## Gsk3a Glycogen synthase kinase-3 alpha in Rattus norvegicus

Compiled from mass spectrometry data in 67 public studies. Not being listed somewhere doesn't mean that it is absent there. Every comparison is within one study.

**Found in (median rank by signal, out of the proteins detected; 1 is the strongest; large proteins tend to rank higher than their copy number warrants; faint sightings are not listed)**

  spermatids	no. 650 of 4200 (1 study)
  spermatocytes	no. 690 of 4300 (1 study)
  cardiomyocytes	no. 1000 of 5500 (1 study)
  hippocampus	no. 950 of 4200 (10 studies, middle half 810 to 1600)
  cortical neurons	no. 860 of 3300 (2 studies, 610 to 1100)
  neocortex	no. 860 of 3300 (1 study)
  brain	no. 940 of 3000 (6 studies, 600 to 1300)
  medial amygdala	no. 1200 of 4500 (1 study)
  INS-1E cells	no. 2000 of 10000 (1 study)
  cerebellum molecular layer	no. 1600 of 5100 (1 study)
  cerebellar white matter	no. 1600 of 4900 (1 study)
  spinal cord	no. 1800 of 5500 (4 studies, 1200 to 2700)
  visual cortex	no. 1100 of 1900 (1 study)
  testis	no. 1400 of 3000 (4 studies, 1300 to 1500)
  trigeminal ganglion	no. 1800 of 4800 (1 study)
  lateral septum	no. 1600 of 3800 (1 study)
  frontal cortex	no. 2000 of 5800 (2 studies)
  right ventricle	no. 1900 of 5300 (1 study)
  Sertoli cells	no. 2000 of 4400 (1 study)
  medial prefrontal cortex	no. 2000 of 4500 (1 study)
  left ventricle	no. 2200 of 5400 (1 study)
  INS-1 832/13 cells	no. 1700 of 3200 (1 study)
  lung	no. 2800 of 7600 (2 studies, 2600 to 3000)
  RCS cells	no. 1900 of 3400 (1 study)
  oligodendrocyte precursor cells	no. 1900 of 3400 (1 study)
  left atrium	no. 2400 of 5600 (1 study)
  right atrium	no. 2500 of 5700 (1 study)
  heart left ventricle	no. 1900 of 3300 (2 studies, 1700 to 2200)
  heart	no. 2400 of 4500 (6 studies, 1400 to 3700)
  skeletal muscle	no. 2100 of 3400 (1 study)
  bone marrow mesenchymal stromal cells	no. 3100 of 7300 (1 study)
  thymus	no. 2400 of 3800 (1 study)
  heart primordium	no. 3300 of 7200 (1 study)
  primitive heart tube	no. 3300 of 7100 (1 study)
  INS-1 cells	no. 2900 of 5000 (1 study)
  astrocytes	no. 2500 of 3700 (1 study)
  neurointermediate lobe of pituitary	no. 3500 of 7400 (2 studies, 3500 to 3600)
  PC12 cells	no. 2500 of 3600 (3 studies, 1000 to 2500)
  R28 cells	no. 2700 of 4200 (1 study)
  cultured neuronal cells	no. 3300 of 6300 (1 study)
  prostate	no. 2700 of 3900 (1 study)
  NR8383 cells	no. 3600 of 6000 (1 study)
  kidney	no. 3800 of 6200 (2 studies, 3000 to 4500)
  kidney tubules	no. 3800 of 5900 (1 study)

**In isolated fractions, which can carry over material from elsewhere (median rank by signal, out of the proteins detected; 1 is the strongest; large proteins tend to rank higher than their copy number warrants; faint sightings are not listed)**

  cultured neurons, membranes	no. 320 of 2300 (1 study)
  hippocampus, synaptoneurosomes	no. 490 of 3800 (1 study)
  brain, synaptic vesicles	no. 400 of 2300 (2 studies, 300 to 500)
  INS-1E cells, cytoplasm	no. 940 of 6800 (1 study)

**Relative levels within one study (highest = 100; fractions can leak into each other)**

  brain 100, testis 40, heart 23, skeletal muscle 17, down to liver 7
  testis 100, skeletal muscle 43, lung 36, kidney 28
  fractions of INS-1E cells: cytoplasm 100, whole 29, membranes 6, nucleus 4

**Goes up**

  membrane-enriched fraction of rat L6 myoblast cell line differentiated into myotubes | 7-day myotubes vs undifferentiated myoblasts | 1.4× (n=3)

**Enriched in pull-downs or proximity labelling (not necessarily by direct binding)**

  GST-14-3-3 epsilon pull-downs from cortical neuron lysate of embryonic rats | wild-type 14-3-3 pull-down vs K49E mutant 14-3-3 pull-down, both with vehicle | quantified only in WT vehicle (n=3)

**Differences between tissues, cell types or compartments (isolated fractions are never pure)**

  Rattus norvegicus | brain vs liver | quantified only in brain (n=3)
  Rattus norvegicus INS-1E cells | cytoplasm vs total lysate | 2.5× higher (n=3)
  Rattus norvegicus INS-1E cells | membrane fraction vs total lysate | 5.8× lower (n=3)
  Rattus norvegicus INS-1E cells | nucleus vs total lysate | 6.7× lower (n=3)
  Rattus norvegicus | liver vs brain | 15× lower (n=8, technical repeats)
  heart tissue of rats | right atrium vs right ventricle | 1.6× lower (n=3)
  Rattus norvegicus | testis vs liver, both fresh frozen | 6.7× higher (n=4)
  Rattus norvegicus | testis vs kidney | 3.7× higher (n=4)